**PRDM14, PR domain zinc finger protein 14, Homo sapiens**

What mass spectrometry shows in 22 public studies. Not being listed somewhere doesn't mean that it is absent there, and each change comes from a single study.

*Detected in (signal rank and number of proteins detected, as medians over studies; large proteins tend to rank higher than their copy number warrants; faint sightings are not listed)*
- naive pluripotent stem cells	no. 1600 of 4300 (1 study)
- embryoid bodies	no. 3400 of 9500 (1 study)
- trophectoderm-like cells	no. 3500 of 8600 (1 study)
- embryonic stem cells	no. 3200 of 7100 (4 studies, 2700 to 5900)
- induced pluripotent stem cells	no. 4100 of 7800 (9 studies, middle half 3700 to 4400)
- pluripotent stem cells	no. 3800 of 5600 (1 study)

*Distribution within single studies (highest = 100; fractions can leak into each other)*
- embryonic stem cells 100, foreskin fibroblasts 23, embryoid bodies 21

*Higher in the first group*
- human induced pluripotent stem cells 201B7 vs human dermal fibroblasts HDF1388 in culture; iPSC 201B7 vs parental dermal fibroblasts: quantified only in iPSC (n=3)
- human iPSC-derived cardiomyocytes; day 60 vs day 5 of maturation, cTnC D65A mutant: quantified only in D65A day 60 flat (n=3)

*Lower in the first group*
- 10-week cortical organoids differentiated from human induced pluripotent stem cells vs human induced pluripotent stem cells (UCLiOO017-A-1 line); cortical organoids (IDMA medium) vs undifferentiated iPSCs: quantified only in iPSC (n=3)
- embryoid bodies differentiated from human hi12 iPSCs vs human hi12 induced pluripotent stem cells; embryoid bodies vs iPSCs: 7x (n=3)
- embryoid bodies differentiated from human H9 embryonic stem cells vs human H9 embryonic stem cells; embryoid body differentiation vs undifferentiated stem cells: 3.4x (n=3)
- embryoid bodies differentiated from human HS980 embryonic stem cells vs human HS980 embryonic stem cells; embryoid body differentiation vs undifferentiated stem cells: 4.8x (n=3)
- induced hepatocytes differentiated from human iPSCs in culture vs human induced pluripotent stem cells; induced hepatocytes vs iPSCs, both control: quantified only in iPSC control (n=5)
- human hiPSC-derived Ngn2-induced neurons vs human hiPSCs; Ngn2-induced neurons (18 days) vs hiPSCs: 7.4x (n=2)
- H9 human embryonic stem cells differentiating into induced neurons by NGN2 induction; day 1 vs day 0 of neuronal differentiation: 3.3x (n=2)
- H9 human embryonic stem cells differentiating into induced neurons by NGN2 induction; day 2 vs day 0 of neuronal differentiation: 12x (n=2)
- H9 human embryonic stem cells differentiating into induced neurons by NGN2 induction; day 4 vs day 0 of neuronal differentiation: 50x (n=2)
- H9 human embryonic stem cells differentiating into induced neurons by NGN2 induction; day 6 vs day 0 of neuronal differentiation: 54x (n=2); this study has 3 more such comparisons
- human iPSC-derived cells carrying doxycycline-inducible NGN2, cultured feeder-free; day 7 of neuronal induction vs undifferentiated iPSCs: 4.3x (n=3)
- human iPSC-derived cells carrying doxycycline-inducible NGN2, cultured feeder-free; day 14 of neuronal induction vs undifferentiated iPSCs: 6x (n=3)
- human iPSC-derived endothelial cells vs human induced pluripotent stem cells; iPSC-derived endothelial cells (day 21) vs undifferentiated iPSCs: quantified only in iPSC (n=3)
- human KOLF2.1J iPSCs differentiated into neurons in culture; day 3 of neuronal differentiation vs undifferentiated iPSCs: 4.6x (n=5)
- human KOLF2.1J iPSCs differentiated into neurons in culture; day 7 of neuronal differentiation vs undifferentiated iPSCs: 4.2x (n=5)
- human KOLF2.1J iPSCs differentiated into neurons in culture; day 10 of neuronal differentiation vs undifferentiated iPSCs: 7.7x (n=5)
- human KOLF2.1J iPSCs differentiated into neurons in culture; day 21 of neuronal differentiation vs undifferentiated iPSCs: quantified only in day 0 (n=5)
- human KOLF2.1J iPSCs differentiated into neurons in culture; day 28 of neuronal differentiation vs undifferentiated iPSCs: quantified only in day 0 (n=5)
- human NGN3-inducible iPSC-derived neurons (NGN3m line) differentiated in culture; day 1 vs day 0 of doxycycline-induced NGN3 differentiation: 2.4x (n=3)
- human naive pluripotent stem cells differentiated in 2D culture toward trophectoderm; 2% DMSO vs N2B27 medium without DMSO: 2.6x

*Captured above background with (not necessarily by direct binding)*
- anti-FLAG pull-downs from nuclear extract of human induced pluripotent stem cells; MBD3-3xFLAG pull-down vs untagged control pull-down: quantified only in MBD3-FLAG (n=3)

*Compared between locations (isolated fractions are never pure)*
- Homo sapiens; foreskin fibroblasts vs HS980 embryonic stem cells: 4.3x lower (n=3)
- Homo sapiens; HUVECs vs iPSCs: quantified only in iPSC (n=3)

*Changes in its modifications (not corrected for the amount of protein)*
- S173 phosphorylation (Q9GZV8): human pluripotent stem cells differentiating into cerebral organoids; 4 days vs 0 min of differentiation: 3.5x lower (n=4)
- S173 phosphorylation (Q9GZV8): human pluripotent stem cells differentiating into cerebral organoids; 8 days vs 0 min of differentiation: 3.9x lower (n=4)
- S191 phosphorylation (Q9GZV8): human pluripotent stem cells differentiating into cerebral organoids; 4 days vs 0 min of differentiation: 4.9x lower (n=4)
- S191 phosphorylation (Q9GZV8): human pluripotent stem cells differentiating into cerebral organoids; 8 days vs 0 min of differentiation: 6.3x lower (n=4)
- S79 phosphorylation (Q9GZV8): human pluripotent stem cells differentiating into cerebral organoids; 8 days vs 0 min of differentiation: 1.7x lower (n=4)